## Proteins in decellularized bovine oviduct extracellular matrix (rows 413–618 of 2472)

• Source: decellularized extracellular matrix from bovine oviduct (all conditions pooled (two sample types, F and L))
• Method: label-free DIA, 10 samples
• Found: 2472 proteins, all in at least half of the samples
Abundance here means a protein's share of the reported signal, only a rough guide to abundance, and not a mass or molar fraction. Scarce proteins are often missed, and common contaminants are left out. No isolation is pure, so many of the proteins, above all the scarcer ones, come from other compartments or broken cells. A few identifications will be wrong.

WD repeat-containing protein 1 (WDR1) [Q2KJH4]: 160 ppm, known location: cytoplasm and cytoskeleton; BAG3 protein (BAG3) [A2VE51]: 160 ppm; PDZ and LIM domain 5 (PDLIM5) [A0A3Q1MJ74]: 160 ppm; Proteasome subunit beta type-4 (PSMB4) [Q3T108]: 160 ppm, known location: cytoplasm and nucleus; Small ribosomal subunit protein eS8 (RPS8) [Q5E958]: 160 ppm, known location: cytoplasm and membrane; Collagen type XVI alpha 1 chain (COL16A1) [G3MXK9]: 160 ppm; 2'-deoxynucleoside 5'-phosphate N-hydrolase 1 (DNPH1) [E1BM28]: 160 ppm; Kininogen-1 (KNG1) [P01044]: 160 ppm, known location: secreted and extracellular space; Adaptor protein, phosphotyrosine interacting with PH domain and leucine zipper 1 (APPL1) [A5PKI0]: 150 ppm; Nuclear factor NF-kappa-B p105 subunit (NFKB1) [A7Z034]: 150 ppm; Nucleoside diphosphate kinase B (NME2) [Q3T0Q4]: 150 ppm, known location: cytoplasm and cell projection; Cysteine-rich protein 2 (CRIP2) [Q0VFX8]: 150 ppm; Nuclear migration protein nudC (NUDC) [Q17QG2]: 150 ppm, known location: cytoplasm and cytoskeleton; U1 small nuclear ribonucleoprotein 70 kDa (SNRNP70) [Q1RMR2]: 150 ppm, known location: nucleus and nucleoplasm; Non-specific serine/threonine protein kinase (SLK) [G3X696]: 150 ppm; Large ribosomal subunit protein eL6 (RPL6) [Q58DQ3]: 150 ppm, known location: cytoplasm and cytosol.
Alpha-enolase (ENO1) [Q9XSJ4]: 150 ppm, known location: cytoplasm and cell membrane; Cleavage and polyadenylation specificity factor subunit 5 (NUDT21) [Q3ZCA2]: 150 ppm, known location: nucleus and cytoplasm; MOB family member 4, phocein (MOBKL3) [A4FUE6]: 150 ppm; Zyxin (ZYX) [Q08DQ6]: 150 ppm; Galectin-9 (LGALS9) [Q3MHZ8]: 150 ppm, known location: cytoplasm and nucleus; Multifunctional methyltransferase subunit TRM112-like protein (TRMT112) [Q2KIA2]: 150 ppm, known location: nucleus and nucleoplasm; Four and a half LIM domains protein 3 (FHL3) [Q3ZBI6]: 150 ppm, known location: nucleus and cytoplasm; MICOS complex subunit MIC60 (IMMT) [A0A3Q1MFE4]: 150 ppm; High mobility group protein B1 (HMGB1) [P10103]: 150 ppm, known location: nucleus and chromosome; T-complex protein 1 subunit alpha (TCP1) [Q32L40]: 150 ppm, known location: cytoplasm and cytosol; Proteasome subunit alpha type-5 (PSMA5) [Q5E987]: 150 ppm, known location: cytoplasm and nucleus; F-actin-capping protein subunit beta (CAPZB) [P79136]: 150 ppm, known location: cytoplasm and cytoskeleton; Agrin (AGRN) [A0A3Q1LTY7]: 150 ppm; STOM protein (STOM) [A8E4P3]: 150 ppm; EGF containing fibulin extracellular matrix protein 1 (EFEMP1) [A2VE41]: 150 ppm; Large ribosomal subunit protein eL14 (RPL14) [Q3T0U2]: 150 ppm, known location: cytoplasm.
Septin-10 (SEPTIN10) [Q2KJB1]: 150 ppm, known location: cytoplasm and cytoskeleton; Rho GDP-dissociation inhibitor 1 (ARHGDIA) [P19803]: 140 ppm, known location: cytoplasm; Colipase (CLPS) [A0JNQ7]: 140 ppm, known location: secreted; Caprin-1 (CAPRIN1) [Q1LZB6]: 140 ppm, known location: cytoplasm and cytoplasmic ribonucleoprotein granule; Apolipoprotein A-IV (APOA4) [Q32PJ2]: 140 ppm, known location: secreted; Ig lamda chain variable region (A0A6B9SBS4): 140 ppm; Dihydrolipoyllysine-residue succinyltransferase component of 2-oxoglutarate dehydrogenase complex, mitochondrial (DLST) [P11179]: 140 ppm, known location: mitochondrion and nucleus; Tubulin alpha-8 chain (TUBA8) [Q2HJB8]: 140 ppm, known location: cytoplasm and cytoskeleton; Actin-related protein 2/3 complex subunit 1A (ARPC1A) [Q1JP79]: 140 ppm, known location: cytoplasm and cytoskeleton; BAG family molecular chaperone regulator 2 (BAG2) [Q3ZBG5]: 140 ppm; Testis specific 10 (TSGA10) [E1BE64]: 140 ppm; Integrin beta (ITGB4) [A0A3Q1M9I5]: 140 ppm; RNA-binding protein 4 (RBM4) [Q3MHX3]: 140 ppm, known location: nucleus and nucleolus; SEC31 homolog A, COPII coat complex component (SEC31A) [A0A3Q1N0N9]: 140 ppm; Purine nucleoside phosphorylase (PNP) [P55859]: 140 ppm, known location: cytoplasm; Integrin subunit alpha 1 (ITGA1) [F1MMN6]: 140 ppm.
Glucosidase II alpha subunit (GANAB) [A0A3Q1LZU8]: 140 ppm; Non-POU domain containing octamer binding (NONO) [Q2KJ42]: 140 ppm; DDB1 and CUL4 associated factor 7 (DCAF7) [Q32L87]: 140 ppm; Heterogeneous nuclear ribonucleoprotein A1 (HNRNPA1) [P09867]: 140 ppm, known location: nucleus and cytoplasm; Membrane-associated progesterone receptor component 1 (PGRMC1) [Q17QC0]: 140 ppm, known location: microsome membrane and smooth endoplasmic reticulum membrane; Inosine-5'-monophosphate dehydrogenase 2 (IMPDH2) [Q3SWY3]: 140 ppm, known location: cytoplasm and nucleus; Ras-related protein Rap-1A (RAP1A) [P62833]: 140 ppm, known location: cell membrane and cytoplasm; EH-domain containing 2 (EHD2) [Q2KJ47]: 140 ppm; Small ribosomal subunit protein eS12 (RPS12) [Q76I81]: 140 ppm, known location: nucleus and nucleolus; Peptidase S1 domain-containing protein (LOC100848132) [G1K1L9]: 140 ppm; Tropomodulin 3 (TMOD3) [A0A3Q1LL62]: 140 ppm; Tektin-2 (TEKT2) [Q2T9Q6]: 140 ppm, known location: cytoplasm and cytoskeleton; Phosphoglycerate mutase 1 (PGAM1) [Q3SZ62]: 140 ppm; Cytoskeleton associated protein 4 (CKAP4) [F1ME65]: 140 ppm; WD repeat domain 54 (WDR54) [A0A3Q1MC03]: 140 ppm; Calpain-1 catalytic subunit (CAPN1) [Q27970]: 140 ppm, known location: cytoplasm and cell membrane.
RNA helicase (DDX3X) [G3MWJ8]: 130 ppm; T-complex protein 1 subunit gamma (CCT3) [Q3T0K2]: 130 ppm, known location: cytoplasm; Sarcolemma associated protein (SLMAP) [A0A3Q1LZA0]: 130 ppm; Ferritin light chain (FTL) [O46415]: 130 ppm, known location: cytoplasmic vesicle and autophagosome; Clathrin heavy chain 1 (CLTC) [P49951]: 130 ppm, known location: cytoplasmic vesicle membrane and membrane; Septin (SEPT4) [A0A3Q1MLN7]: 130 ppm; PML nuclear body scaffold (LOC100138545) [A0A3Q1M8R6]: 130 ppm; COP9 signalosome complex subunit 8 (COPS8) [A4FV74]: 130 ppm; Tripartite motif containing 28 (TRIM28) [E1BJG5]: 130 ppm; Serine/arginine-rich splicing factor 7 (SRSF7) [Q3T106]: 130 ppm, known location: nucleus and cytoplasm; Glucosidase 2 subunit beta (PRKCSH) [Q28034]: 130 ppm, known location: endoplasmic reticulum; Aldo-keto reductase family 7 member A2 (AKR7A2) [A0A3Q1MNN2]: 130 ppm; Creatine kinase B-type (CKB) [Q5EA61]: 130 ppm, known location: cytoplasm and cytosol; Heat shock protein 75 kDa, mitochondrial (TRAP1) [Q2TBI4]: 130 ppm, known location: mitochondrion; Isovaleryl-CoA dehydrogenase, mitochondrial (IVD) [Q3SZI8]: 130 ppm, known location: mitochondrion; Pyruvate dehydrogenase E1 component subunit beta, mitochondrial (PDHB) [P11966]: 130 ppm, known location: mitochondrion.
3-hydroxyacyl-CoA dehydrogenase type-2 (HSD17B10) [O02691]: 130 ppm, known location: mitochondrion; KH RNA binding domain containing, signal transduction associated 1 (KHDRBS1) [Q29RQ2]: 130 ppm; Adducin 3 (ADD3) [A0A3Q1NDE1]: 130 ppm; Dehydrogenase/reductase SDR family member 11 (DHRS11) [Q3ZBV9]: 130 ppm, known location: secreted; Caveolae associated protein 2 (CAVIN2) [F6PXE3]: 130 ppm; Large ribosomal subunit protein uL10 (RPLP0) [Q95140]: 130 ppm, known location: nucleus and cytoplasm; Septin-6 (SEPTIN6) [Q3SZN0]: 120 ppm, known location: cytoplasm and cytoskeleton; Coronin (CORO1B) [H7BWW0]: 120 ppm; Proteasome subunit alpha type-1 (PSMA1) [Q3T0X5]: 120 ppm, known location: cytoplasm and nucleus; Laminin subunit alpha 3 (LAMA3) [F1MDD5]: 120 ppm; KN motif and ankyrin repeat domain-containing protein 2 (KANK2) [Q1LZH7]: 120 ppm, known location: cytoplasm and mitochondrion; Prohibitin 1 (PHB1) [Q3T165]: 120 ppm, known location: mitochondrion and nucleus; Moesin (MSN) [Q2HJ49]: 120 ppm, known location: cell membrane and cytoplasm; Cytochrome b-c1 complex subunit 6, mitochondrial (UQCRH) [P00126]: 120 ppm, known location: mitochondrion; Conglutinin (CGN1) [P23805]: 120 ppm; Protein-L-isoaspartate(D-aspartate) O-methyltransferase (PCMT1) [P15246]: 120 ppm, known location: cytoplasm and cytosol.
CHMP4B protein (CHMP4B) [Q08E32]: 120 ppm; Thioredoxin like 1 (TXNL1) [A0A3Q1ME81]: 120 ppm; ATP synthase peripheral stalk subunit d, mitochondrial (ATP5PD) [P13620]: 120 ppm, known location: mitochondrion; TMED4 protein (TMED4) [F1N6C2]: 120 ppm; Actin-related protein 2/3 complex subunit 2 (ARPC2) [Q3MHR7]: 120 ppm, known location: cytoplasm and cytoskeleton; Cadherin-13 (CDH13) [Q3B7N0]: 120 ppm, known location: cell membrane and cytoplasm; HNRNPR protein (HNRNPR) [A3KMV6]: 120 ppm; Succinate dehydrogenase [ubiquinone] flavoprotein subunit, mitochondrial (SDHA) [P31039]: 120 ppm, known location: mitochondrion; Splicing factor U2AF 35 kDa subunit (U2AF1) [A1A4K8]: 120 ppm, known location: nucleus; S-phase kinase-associated protein 1 (SKP1) [Q3ZCF3]: 120 ppm; Ig-like domain-containing protein (A0A3Q1LPG0): 120 ppm; Intraflagellar transport protein 22 homolog (IFT22) [Q5E9J4]: 120 ppm, known location: cell projection and cilium; Ras GTPase-activating protein-binding protein 1 (G3BP1) [Q32LC7]: 120 ppm, known location: cytoplasm and cytosol; Matrin 3 (MATR3) [F1MXI4]: 120 ppm; 2-oxoglutarate dehydrogenase complex component E1 (OGDH) [Q148N0]: 120 ppm, known location: mitochondrion and nucleus; Dynactin subunit 3 (DCTN3) [Q0P5A1]: 120 ppm, known location: cytoplasm and cytoskeleton.
Phosphatidylethanolamine-binding protein 1 (PEBP1) [P13696]: 120 ppm, known location: cytoplasm; Pentaxin (CRP) [C4T8B4]: 120 ppm; Isocitrate dehydrogenase [NADP] cytoplasmic (IDH1) [Q9XSG3]: 120 ppm, known location: cytoplasm and cytosol; Proteasome subunit alpha type-7 (PSMA7) [Q3ZBG0]: 120 ppm, known location: cytoplasm and nucleus; SNTB2 protein (SNTB2) [A7YWQ4]: 120 ppm; Protein SEC13 homolog (SEC13) [Q3ZCC9]: 110 ppm, known location: cytoplasmic vesicle and copii-coated vesicle membrane; TFG protein (TFG) [Q3SX36]: 110 ppm; Calponin-2 (CNN2) [Q3SYU6]: 110 ppm; Glycerophosphocholine choline phosphodiesterase ENPP6 (ENPP6) [F1N5C8]: 110 ppm, known location: cell membrane; Profilin-2 (PFN2) [Q09430]: 110 ppm, known location: cytoplasm and cytoskeleton; Eukaryotic translation initiation factor 2 subunit 1 (EIF2S1) [P68102]: 110 ppm, known location: cytoplasm and stress granule; Aconitate hydratase, mitochondrial (ACO2) [P20004]: 110 ppm, known location: mitochondrion; Endoplasmic reticulum resident protein 44 (ERP44) [Q3T0L2]: 110 ppm, known location: endoplasmic reticulum; Thymopoietin (TMPO) [A0A3Q1LPP7]: 110 ppm; Coatomer subunit delta (ARCN1) [P53619]: 110 ppm, known location: cytoplasm and Golgi; Small ribosomal subunit protein eS6 (RPS6) [Q5E995]: 110 ppm, known location: cytoplasm and nucleus.
Ceruloplasmin (CP) [A0A3Q1NJB1]: 110 ppm; DnaJ homolog subfamily A member 2 (DNAJA2) [Q2HJ94]: 110 ppm, known location: membrane; Purine rich element binding protein B (PURB) [A0A3Q1MCZ1]: 110 ppm; Large ribosomal subunit protein eL15 (RPL15) [Q5EAD6]: 110 ppm, known location: cytoplasm; Heteroous nuclear ribonucleoprotein U like 2 (HNRNPUL2) [E1BNQ9]: 110 ppm; Heterogeneous nuclear ribonucleoprotein H2 (HNRNPH2) [Q3SZF3]: 110 ppm, known location: nucleus and nucleoplasm; Aldehyde dehydrogenase, mitochondrial (ALDH2) [P20000]: 110 ppm, known location: mitochondrion; Major vault protein (MVP) [Q3SYU9]: 110 ppm, known location: cytoplasm and nucleus; Fructose-bisphosphate aldolase (ALDOC) [Q3ZBY4]: 110 ppm; Actin-related protein 2/3 complex subunit 5-like protein (ARPC5L) [Q5E963]: 110 ppm, known location: cytoplasm and cytoskeleton; Tektin-3 (TEKT3) [A6H782]: 110 ppm, known location: cytoplasm and cytoskeleton; RNA helicase (DDX17) [A7E307]: 110 ppm; Prefoldin subunit 4 (PFDN4) [Q2TBR6]: 110 ppm, known location: nucleus and cytoplasm; Proteasome subunit alpha type-3 (PSMA3) [Q58DU5]: 110 ppm, known location: cytoplasm and nucleus; MATN2 protein (MATN2) [A5D7D5]: 110 ppm; Calpain small subunit 1 (CAPNS1) [P13135]: 110 ppm, known location: cytoplasm and cell membrane.
Peptidyl-prolyl cis-trans isomerase FKBP2 (FKBP2) [Q32PA9]: 110 ppm, known location: endoplasmic reticulum; SON DNA and RNA binding protein (SON) [F1MYN8]: 110 ppm; Succinate--CoA ligase [ADP/GDP-forming] subunit alpha, mitochondrial (SUCLG1) [Q58DR8]: 110 ppm, known location: mitochondrion; LIM and senescent cell antigen-like-containing domain protein (LIMS1) [A0A3Q1LNQ9]: 110 ppm; 14-3-3 protein eta (YWHAH) [P68509]: 110 ppm, known location: cytoplasm; Potassium channel regulatory protein (KCNRG) [Q863D4]: 110 ppm, known location: endoplasmic reticulum; Ras-related protein Rab-5C (RAB5C) [Q58DS9]: 110 ppm, known location: cell membrane and early endosome membrane; Dolichyl-diphosphooligosaccharide--protein glycosyltransferase subunit 1 (RPN1) [A3KN04]: 110 ppm; Serine/threonine-protein phosphatase 2A 55 kDa regulatory subunit B (PPP2R2A) [A0A3Q1MVS3]: 110 ppm; Vacuolar protein sorting-associated protein 35 (VPS35) [Q2HJG5]: 110 ppm, known location: cytoplasm and membrane; EH domain-containing protein 1 (EHD1) [Q5E9R3]: 110 ppm, known location: recycling endosome membrane and early endosome membrane; TAR DNA-binding protein 43 (TARDBP) [G3MX91]: 110 ppm; Ras suppressor protein 1 (RSU1) [Q5E9C0]: 110 ppm; Actin-related protein 2 (ACTR2) [A7MB62]: 110 ppm, known location: cytoplasm and cytoskeleton; Hepatoma-derived growth factor (HDGF) [Q9XSK7]: 100 ppm, known location: nucleus and cytoplasm; Beta-2-microglobulin (B2M) [P01888]: 100 ppm, known location: secreted.
Potassium channel tetramerization domain containing 12 (KCTD12) [G3N3D4]: 100 ppm; L-lactate dehydrogenase B chain (LDHB) [Q5E9B1]: 100 ppm, known location: cytoplasm and mitochondrion; Mitogen-activated protein kinase kinase kinase 20 (MAP3K20) [A0A3Q1N590]: 100 ppm; 26S proteasome regulatory subunit 6B (PSMC4) [Q3T030]: 100 ppm, known location: cytoplasm and nucleus; 26S proteasome regulatory subunit 8 (PSMC5) [P62194]: 100 ppm, known location: cytoplasm and nucleus; 26S proteasome regulatory subunit 10B (PSMC6) [Q2KIW6]: 100 ppm, known location: cytoplasm and nucleus; LDL receptor related protein 1 (LRP1) [E1BGJ0]: 100 ppm; Programmed cell death 6 interacting protein (PDCD6IP) [E1BKM4]: 100 ppm; Tektin-4 (TEKT4) [Q2TA38]: 100 ppm, known location: cytoplasm and cytoskeleton; Small ribosomal subunit protein uS3 (RPS3) [Q3T169]: 100 ppm, known location: cytoplasm and nucleus; Lysyl oxidase homolog 1 (LOXL1) [Q95L39]: 100 ppm, known location: secreted and extracellular space; Actin-related protein 2/3 complex subunit 3 (ARPC3) [Q3T035]: 100 ppm, known location: cytoplasm and cytoskeleton; Complement factor B (CFB) [P81187]: 100 ppm, known location: secreted and cell surface; NME/NM23 family member 9 (NME9) [Q148E9]: 100 ppm; G protein subunit alpha i2 (GNAI2) [A7MBH9]: 100 ppm; Large ribosomal subunit protein eL33 (RPL35A) [Q56JY1]: 100 ppm, known location: cytoplasm.
Transcription initiation factor IIA subunit 2 (GTF2A2) [Q32L01]: 99 ppm; Splicing factor 3B subunit 5 (SF3B5) [Q56K13]: 99 ppm, known location: nucleus; Bifunctional purine biosynthesis protein ATIC (ATIC) [Q0VCK0]: 99 ppm, known location: cytoplasm and cytosol; Serine/arginine-rich splicing factor 1 (SRSF1) [Q0VCY7]: 99 ppm, known location: cytoplasm and nucleus; Small nuclear ribonucleoprotein-associated protein B' (SNRPB) [Q58DW4]: 99 ppm, known location: cytoplasm and cytosol; Cytochrome b-c1 complex subunit 2, mitochondrial (UQCRC2) [P23004]: 98 ppm, known location: mitochondrion; Ribose-phosphate pyrophosphokinase 1 (PRPS1) [Q2HJ58]: 98 ppm; C-terminal-binding protein 2 (CTBP2) [Q0VCQ1]: 98 ppm, known location: nucleus and synapse; Myosin heavy chain 14 (MYH14) [F1MM57]: 97 ppm; NADH dehydrogenase [ubiquinone] iron-sulfur protein 3, mitochondrial (NDUFS3) [P23709]: 97 ppm, known location: mitochondrion; Casein kinase II subunit beta (CSNK2B) [P67868]: 97 ppm, known location: nucleus; RuvB-like helicase (RUVBL1) [A7MBG8]: 97 ppm; Nucleoside diphosphate kinase homolog 7 (NME7) [Q5E9Y9]: 97 ppm, known location: cytoplasm and cytoskeleton; Abl interactor 1 (ABI1) [A0A3Q1LQX9]: 96 ppm; Adaptor protein, phosphotyrosine interacting with PH domain and leucine zipper 2 (APPL2) [Q1RMW4]: 96 ppm; EMAP like 4 (EML4) [A0A3Q1LLV8]: 96 ppm.
Drebrin-like protein (DBNL) [A6H7G2]: 96 ppm, known location: cytoplasm and cytoskeleton; DNA-directed RNA polymerase II subunit RPB9 (POLR2I) [Q32P73]: 96 ppm, known location: nucleus and nucleolus; Tetranectin (CLEC3B) [Q2KIS7]: 95 ppm, known location: secreted; Mitochondrial import inner membrane translocase subunit (TIMM13) [A1A4M0]: 95 ppm; 10 kDa heat shock protein, mitochondrial (HSPE1) [P61603]: 95 ppm, known location: mitochondrion; Heterogeneous nuclear ribonucleoprotein A0 (HNRNPA0) [F6RSR1]: 95 ppm; Nucleolin (NCL) [E1B8K6]: 94 ppm; Collagen type VI alpha 5 chain (COL6A5) [A0A3Q1LXW3]: 94 ppm; COP9 signalosome complex subunit 6 (COPS6) [A6QQ21]: 94 ppm, known location: cytoplasm and nucleus; Eukaryotic translation initiation factor 5A-1 (EIF5A) [Q6EWQ7]: 94 ppm, known location: cytoplasm and nucleus; Non-selective voltage-gated ion channel VDAC3 (VDAC3) [Q9MZ13]: 94 ppm, known location: mitochondrion and membrane; Bridging integrator 1 (BIN1) [A0A3Q1LV21]: 93 ppm; Pyridoxal kinase (PDXK) [Q0II59]: 93 ppm, known location: cytoplasm and cytosol; C4b-binding protein alpha chain (C4BPA) [Q28065]: 92 ppm, known location: secreted.